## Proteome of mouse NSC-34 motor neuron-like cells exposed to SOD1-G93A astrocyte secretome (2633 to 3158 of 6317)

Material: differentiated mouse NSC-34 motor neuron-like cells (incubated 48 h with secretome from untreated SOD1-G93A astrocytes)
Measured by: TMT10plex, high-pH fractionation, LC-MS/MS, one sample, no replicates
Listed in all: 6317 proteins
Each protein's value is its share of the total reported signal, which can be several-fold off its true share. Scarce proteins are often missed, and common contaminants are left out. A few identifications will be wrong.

2633. METAP1: 99 ppm
2634. Purb: 99 ppm
2635. SASH1: 99 ppm
2636. EXOSC2: 99 ppm
2637. Bax: 99 ppm
2638. Morc3: 99 ppm
2639. EMC7: 99 ppm
2640. Eif6: 99 ppm
2641. DCTN6: 99 ppm
2642. Septin4: 99 ppm
2643. Sun2: 98 ppm
2644. SEPT8: 98 ppm
2645. Lamtor2: 98 ppm
2646. Rab8a: 98 ppm
2647. Ankrd52: 98 ppm
2648. Chaf1b: 98 ppm
2649. Atm: 98 ppm
2650. Ppie: 98 ppm
2651. ZWILCH: 98 ppm
2652. PPIL1: 98 ppm
2653. OBFC1: 98 ppm
2654. ADRBK1: 98 ppm
2655. TRAPPC4: 98 ppm
2656. ACYP1: 98 ppm
2657. Nup58: 98 ppm
2658. Sqle: 98 ppm
2659. Taf5l: 98 ppm
2660. TM9SF1: 98 ppm
2661. Pcbp3: 98 ppm
2662. Ndufa6: 98 ppm
2663. Prex1: 98 ppm
2664. Pde12: 97 ppm
2665. Elp4: 97 ppm
2666. Ttf2: 97 ppm
2667. Zeb1: 97 ppm
2668. Ddx20: 97 ppm
2669. Gale: 97 ppm
2670. GNE: 97 ppm
2671. Gnas: 97 ppm
2672. Pfn2: 97 ppm
2673. Stk38: 97 ppm
2674. Nsun4: 97 ppm
2675. Espl1: 97 ppm
2676. USP8: 97 ppm
2677. Srsf9: 97 ppm
2678. Rabif: 97 ppm
2679. Foxred1: 97 ppm
2680. Rab21: 97 ppm
2681. Tmem209: 96 ppm
2682. SEC24A: 96 ppm
2683. CTSZ: 96 ppm
2684. Ipo8: 96 ppm
2685. Mkln1: 96 ppm
2686. Prps1l3: 96 ppm
2687. Exog: 96 ppm
2688. EZH2: 96 ppm
2689. Cc2d1a: 96 ppm
2690. Tusc3: 96 ppm
2691. WDFY3: 96 ppm
2692. Oxnad1: 96 ppm
2693. COQ7: 96 ppm
2694. TTC3: 96 ppm
2695. Mif: 96 ppm
2696. Phf5a: 96 ppm
2697. Bag3: 96 ppm
2698. SNX7: 96 ppm
2699. Mfsd10: 96 ppm
2700. H6PD: 96 ppm
2701. Sik3: 96 ppm
2702. MEN1: 96 ppm
2703. Pih1d1: 95 ppm
2704. PREB: 95 ppm
2705. Parp12: 95 ppm
2706. Cox15: 95 ppm
2707. Arhgef40: 95 ppm
2708. FDPS: 95 ppm
2709. Adprs: 95 ppm
2710. Ppp3r1: 95 ppm
2711. Rab12: 95 ppm
2712. UQCC2: 95 ppm
2713. Shoc2: 95 ppm
2714. Sec61a1: 95 ppm
2715. Mroh1: 94 ppm
2716. NT5C2: 94 ppm
2717. Snx5: 94 ppm
2718. Kat7: 94 ppm
2719. Prkag1: 94 ppm
2720. Ppil2: 94 ppm
2721. MVD: 94 ppm
2722. Cisd1: 94 ppm
2723. RAB23: 94 ppm
2724. Becn1: 94 ppm
2725. Adar: 94 ppm
2726. SACS: 94 ppm
2727. NEURL4: 94 ppm
2728. KLC2: 94 ppm
2729. Amdhd2: 94 ppm
2730. Ada: 94 ppm
2731. Nsa2: 94 ppm
2732. Dpm1: 94 ppm
2733. Mrpl47: 94 ppm
2734. ANAPC4: 94 ppm
2735. TRMT11: 93 ppm
2736. PDCD2: 93 ppm
2737. PPP2R1B: 93 ppm
2738. Mib1: 93 ppm
2739. DHX35: 93 ppm
2740. Nt5c3b: 93 ppm
2741. Cops7a: 93 ppm
2742. Sde2: 93 ppm
2743. RBM6: 93 ppm
2744. Chkb: 93 ppm
2745. HSD17B10: 93 ppm
2746. FNBP1: 93 ppm
2747. Sars2: 93 ppm
2748. COG3: 93 ppm
2749. Snrpb2: 92 ppm
2750. Lactb2: 92 ppm
2751. Farp1: 92 ppm
2752. Trip13: 92 ppm
2753. Suox: 92 ppm
2754. PARVA: 92 ppm
2755. Dhx57: 92 ppm
2756. BLVRB: 92 ppm
2757. Arf4: 92 ppm
2758. Arhgap12: 92 ppm
2759. Prkdc: 92 ppm
2760. Coq5: 92 ppm
2761. Nudt19: 92 ppm
2762. Virma: 92 ppm
2763. Abcc5: 92 ppm
2764. ABLIM1: 92 ppm
2765. ZADH2: 92 ppm
2766. Lhpp: 92 ppm
2767. Fbn1: 92 ppm
2768. Tmem109: 92 ppm
2769. VPS8: 92 ppm
2770. Naa16: 92 ppm
2771. Dimt1: 91 ppm
2772. Saal1: 91 ppm
2773. Ubr1: 91 ppm
2774. GATAD2A: 91 ppm
2775. Echdc1: 91 ppm
2776. PUM2: 91 ppm
2777. Ciao1: 91 ppm
2778. Q91WE4: 91 ppm
2779. Smarce1: 91 ppm
2780. Galnt1: 91 ppm
2781. Rab9: 91 ppm
2782. Noa1: 91 ppm
2783. BRD4: 91 ppm
2784. Haus5: 91 ppm
2785. Cnp: 91 ppm
2786. Ctu2: 91 ppm
2787. P3H1: 91 ppm
2788. Pla2g6: 91 ppm
2789. Ppm1b: 91 ppm
2790. TMEM55B: 91 ppm
2791. Otulin: 91 ppm
2792. Hnrnph2: 91 ppm
2793. Atr: 91 ppm
2794. TXNRD3: 91 ppm
2795. Coa7: 91 ppm
2796. SNX15: 91 ppm
2797. TSPAN3: 90 ppm
2798. Ggt7: 90 ppm
2799. Znf22: 90 ppm
2800. RTN4IP1: 90 ppm
2801. Cd63: 90 ppm
2802. CRYZ: 90 ppm
2803. Coq9: 90 ppm
2804. FAM21: 90 ppm
2805. OSBPL11: 90 ppm
2806. Clybl: 90 ppm
2807. Atox1: 90 ppm
2808. Riok1: 90 ppm
2809. Smarcb1: 90 ppm
2810. Fastkd2: 90 ppm
2811. Sco1: 90 ppm
2812. STAT2: 89 ppm
2813. Setd2: 89 ppm
2814. VEZF1: 89 ppm
2815. Dera: 89 ppm
2816. Wdr19: 89 ppm
2817. ITPA: 89 ppm
2818. Tmod3: 89 ppm
2819. Cdc123: 89 ppm
2820. Sfxn3: 89 ppm
2821. ANTXR2: 89 ppm
2822. AP4B1: 89 ppm
2823. CNOT4: 89 ppm
2824. Flad1: 89 ppm
2825. PTK2B: 89 ppm
2826. Tsg101: 89 ppm
2827. Nfs1: 89 ppm
2828. Hs2st1: 89 ppm
2829. Safb2: 89 ppm
2830. Elapor1: 88 ppm
2831. Lamp2: 88 ppm
2832. Nt5c: 88 ppm
2833. GGCX: 88 ppm
2834. Ctdspl2: 88 ppm
2835. Emc3: 88 ppm
2836. Tars3: 88 ppm
2837. Dhodh: 88 ppm
2838. ITSN2: 88 ppm
2839. Gtf3c5: 88 ppm
2840. Poldip2: 88 ppm
2841. Slu7: 88 ppm
2842. ARHGAP1: 88 ppm
2843. Heatr6: 88 ppm
2844. ATP2C1: 88 ppm
2845. Ano6: 88 ppm
2846. PAM: 88 ppm
2847. Fem1b: 87 ppm
2848. Gna11: 87 ppm
2849. ZBTB8OS: 87 ppm
2850. Hmgb3: 87 ppm
2851. Mcl1: 87 ppm
2852. Scrn1: 87 ppm
2853. Naxd: 87 ppm
2854. Pkd2: 87 ppm
2855. SLC25A15: 87 ppm
2856. Stmn3: 87 ppm
2857. Sfr1: 87 ppm
2858. Parp4: 87 ppm
2859. Nudt3: 87 ppm
2860. Acaa1a: 87 ppm
2861. Ufd1: 87 ppm
2862. Eri3: 87 ppm
2863. TMTC3: 87 ppm
2864. Pfdn5: 87 ppm
2865. Manf: 87 ppm
2866. ZMYND11: 87 ppm
2867. Bin1: 86 ppm
2868. Snrpg: 86 ppm
2869. Eps15: 86 ppm
2870. Rab3c: 86 ppm
2871. EOGT: 86 ppm
2872. Chd2: 86 ppm
2873. Mepce: 86 ppm
2874. Pelp1: 86 ppm
2875. Ndufb9: 86 ppm
2876. Clk3: 86 ppm
2877. Cops8: 86 ppm
2878. Cpox: 86 ppm
2879. Sh3pxd2b: 86 ppm
2880. SRRM1: 86 ppm
2881. INPP4A: 86 ppm
2882. TBC1D17: 86 ppm
2883. Q91WD4: 85 ppm
2884. Inpp5b: 85 ppm
2885. SNX12: 85 ppm
2886. REEP5: 85 ppm
2887. Polr2c: 85 ppm
2888. Patl1: 85 ppm
2889. Zfp800: 85 ppm
2890. Wbp4: 85 ppm
2891. MAP4K5: 85 ppm
2892. Ppp1ca: 85 ppm
2893. Snrpb: 85 ppm
2894. Plcl2: 85 ppm
2895. Dph5: 85 ppm
2896. Ergic3: 85 ppm
2897. Naa20: 85 ppm
2898. Nfkb1: 85 ppm
2899. Eloa: 85 ppm
2900. MSTO1: 85 ppm
2901. Bltp3b: 85 ppm
2902. BC017158: 85 ppm
2903. Pdcl3: 85 ppm
2904. Mettl1: 85 ppm
2905. Nbea: 85 ppm
2906. CHCHD6: 85 ppm
2907. Mrpl57: 85 ppm
2908. Tmed4: 85 ppm
2909. Slc5a3: 85 ppm
2910. Cars2: 84 ppm
2911. Tmem63a: 84 ppm
2912. Cntnap1: 84 ppm
2913. Sos1: 84 ppm
2914. Fbxw8: 84 ppm
2915. LRRFIP2: 84 ppm
2916. Upf2: 84 ppm
2917. Czib: 84 ppm
2918. Gpsm1: 84 ppm
2919. METTL16: 84 ppm
2920. Sec16a: 84 ppm
2921. Kdm3a: 84 ppm
2922. SDF2: 84 ppm
2923. ARIH2: 84 ppm
2924. SYNRG: 84 ppm
2925. EHMT2: 84 ppm
2926. Stk25: 84 ppm
2927. Timm21: 84 ppm
2928. Chaf1a: 84 ppm
2929. Parp14: 84 ppm
2930. PEX3: 83 ppm
2931. ATP6AP1: 83 ppm
2932. Clcn7: 83 ppm
2933. Smcr8: 83 ppm
2934. L3hypdh: 83 ppm
2935. STK24: 83 ppm
2936. ARSB: 83 ppm
2937. NXF3: 83 ppm
2938. Taok2: 83 ppm
2939. Traf2: 83 ppm
2940. Kpna1: 83 ppm
2941. RAB27A: 83 ppm
2942. Ppp4c: 83 ppm
2943. Lnpk: 83 ppm
2944. Ypel5: 83 ppm
2945. Hexa: 83 ppm
2946. Rnf214: 83 ppm
2947. Morc2a: 83 ppm
2948. ZC3H11A: 83 ppm
2949. Plin2: 83 ppm
2950. Comt: 83 ppm
2951. Rpl7l1: 83 ppm
2952. Ext2: 83 ppm
2953. Mrpl18: 83 ppm
2954. Ralgapa1: 83 ppm
2955. Sigmar1: 82 ppm
2956. Bcas2: 82 ppm
2957. Ttc21b: 82 ppm
2958. Golt1b: 82 ppm
2959. Map2k1: 82 ppm
2960. Tulp3: 82 ppm
2961. Cdk5rap2: 82 ppm
2962. NIT1: 82 ppm
2963. Yipf3: 82 ppm
2964. PPIP5K2: 82 ppm
2965. CASP8: 82 ppm
2966. USE1: 82 ppm
2967. TXNDC5: 82 ppm
2968. IKBIP: 82 ppm
2969. Pgap1: 82 ppm
2970. TMED7: 82 ppm
2971. GTF3C2: 82 ppm
2972. SCAMP1: 82 ppm
2973. Abhd10: 82 ppm
2974. Mrpl55: 82 ppm
2975. FAIM: 82 ppm
2976. Mgat2: 82 ppm
2977. Dtx3l: 82 ppm
2978. Man1b1: 82 ppm
2979. Fbxo30: 82 ppm
2980. Gins2: 81 ppm
2981. Ppp6r1: 81 ppm
2982. Pgrmc2: 81 ppm
2983. Rint1: 81 ppm
2984. Actr8: 81 ppm
2985. KCNAB2: 81 ppm
2986. Akap1: 81 ppm
2987. MAPRE1: 81 ppm
2988. Urod: 81 ppm
2989. NAA10: 81 ppm
2990. Pml: 81 ppm
2991. WASL: 81 ppm
2992. Morf4l1: 81 ppm
2993. TMED9: 81 ppm
2994. Osbpl1a: 81 ppm
2995. Dctpp1: 81 ppm
2996. HELZ2: 81 ppm
2997. Blvra: 81 ppm
2998. Mrpl21: 81 ppm
2999. Tyw1: 81 ppm
3000. Snx4: 81 ppm
3001. Tmem205: 81 ppm
3002. Fam20b: 81 ppm
3003. Rpp25: 81 ppm
3004. ZC3H7A: 81 ppm
3005. Slc20a1: 81 ppm
3006. Rps25: 81 ppm
3007. Mrpl12: 81 ppm
3008. Dennd10: 81 ppm
3009. Apoo: 80 ppm
3010. ATPAF1: 80 ppm
3011. PTPN2: 80 ppm
3012. Ebna1bp2: 80 ppm
3013. TATDN1: 80 ppm
3014. Pdcd10: 80 ppm
3015. ECI2: 80 ppm
3016. Rbmxl1: 80 ppm
3017. POLR1E: 80 ppm
3018. MANBA: 80 ppm
3019. Htra2: 80 ppm
3020. GTF2A2: 80 ppm
3021. Wwc2: 80 ppm
3022. Trappc5: 80 ppm
3023. Xpo6: 80 ppm
3024. Septin3: 80 ppm
3025. Apaf1: 80 ppm
3026. Hacd3: 80 ppm
3027. Ptgfrn: 80 ppm
3028. Atg3: 79 ppm
3029. Rabl6: 79 ppm
3030. PHKA2: 79 ppm
3031. UHRF1BP1: 79 ppm
3032. AHCYL2: 79 ppm
3033. Akt3: 79 ppm
3034. ANAPC5: 79 ppm
3035. GLMN: 79 ppm
3036. Memo1: 79 ppm
3037. Arfip2: 79 ppm
3038. SAR1A: 79 ppm
3039. Ppil3: 79 ppm
3040. Nucb1: 79 ppm
3041. PROSC: 79 ppm
3042. Clstn1: 79 ppm
3043. GEMIN4: 79 ppm
3044. Acox1: 79 ppm
3045. Sdcbp: 79 ppm
3046. Hira: 79 ppm
3047. Mrpl28: 79 ppm
3048. CCDC58: 79 ppm
3049. MAN1C1: 79 ppm
3050. Sipa1l2: 79 ppm
3051. Arsa: 79 ppm
3052. Ppp1cb: 79 ppm
3053. Ndufb11: 79 ppm
3054. Ghdc: 79 ppm
3055. Fuca1: 79 ppm
3056. RBM42: 79 ppm
3057. Zfyve1: 79 ppm
3058. Tia1: 79 ppm
3059. GTF3C3: 79 ppm
3060. ARHGAP26: 79 ppm
3061. Fahd1: 79 ppm
3062. SNAP23: 79 ppm
3063. RDH13: 79 ppm
3064. Aaas: 79 ppm
3065. STXBP2: 79 ppm
3066. Thnsl2: 78 ppm
3067. Zmym2: 78 ppm
3068. MTX3: 78 ppm
3069. Tor1aip1: 78 ppm
3070. COL4A6: 78 ppm
3071. NTPCR: 78 ppm
3072. Hectd3: 78 ppm
3073. Arf5: 78 ppm
3074. Wdr76: 78 ppm
3075. NAGLU: 78 ppm
3076. Trappc2l: 78 ppm
3077. Ppm1f: 78 ppm
3078. NOB1: 78 ppm
3079. Mipep: 78 ppm
3080. Ccnb1: 78 ppm
3081. SPC25: 78 ppm
3082. Shcbp1: 78 ppm
3083. Amfr: 78 ppm
3084. Flot1: 78 ppm
3085. SVIL: 78 ppm
3086. PECR: 78 ppm
3087. Nit2: 78 ppm
3088. ZC3H18: 78 ppm
3089. Nipsnap3b: 77 ppm
3090. Riok3: 77 ppm
3091. Camk2g: 77 ppm
3092. Snap47: 77 ppm
3093. CAMSAP2: 77 ppm
3094. ARL8B: 77 ppm
3095. Rplp2: 77 ppm
3096. Yy1: 77 ppm
3097. SH3GL1: 77 ppm
3098. Hpf1: 77 ppm
3099. Gm45140: 77 ppm
3100. Phox2b: 77 ppm
3101. Cd47: 77 ppm
3102. Mrpl20: 77 ppm
3103. Nck1: 77 ppm
3104. LSM4: 77 ppm
3105. Gnai3: 76 ppm
3106. Mocs3: 76 ppm
3107. Twf2: 76 ppm
3108. TLK2: 76 ppm
3109. Ints5: 76 ppm
3110. Uckl1: 76 ppm
3111. TRAPPC1: 76 ppm
3112. Creb1: 76 ppm
3113. WBSCR22: 76 ppm
3114. Sipa1l1: 76 ppm
3115. Pef1: 76 ppm
3116. Pccb: 76 ppm
3117. Sptlc2: 76 ppm
3118. Vps4a: 76 ppm
3119. Stk10: 76 ppm
3120. Elmod2: 76 ppm
3121. Trp53: 76 ppm
3122. Gnaq: 76 ppm
3123. MPI: 76 ppm
3124. Rpusd2: 76 ppm
3125. Hdac6: 76 ppm
3126. TAF6: 76 ppm
3127. Alkbh3: 76 ppm
3128. CHP1: 76 ppm
3129. ARL1: 76 ppm
3130. LRBA: 76 ppm
3131. CPSF3L: 76 ppm
3132. Mre11: 76 ppm
3133. Nbn: 76 ppm
3134. Dad1: 75 ppm
3135. Crtap: 75 ppm
3136. Nutf2: 75 ppm
3137. Arfgef1: 75 ppm
3138. SLC30A1: 75 ppm
3139. Sf3b4: 75 ppm
3140. Gm15128: 75 ppm
3141. Os9: 75 ppm
3142. Dnajb14: 75 ppm
3143. Cdv3: 75 ppm
3144. MARCH5: 75 ppm
3145. Mrps34: 75 ppm
3146. Rps15: 75 ppm
3147. Cisd2: 75 ppm
3148. Bcl2l13: 75 ppm
3149. Rpia: 75 ppm
3150. Mocs1: 75 ppm
3151. RAB4B: 75 ppm
3152. CIZ1: 75 ppm
3153. Ndufa7: 75 ppm
3154. Gmds: 75 ppm
3155. Nom1: 75 ppm
3156. TAMM41: 75 ppm
3157. Mettl9: 75 ppm
3158. Cdk2: 75 ppm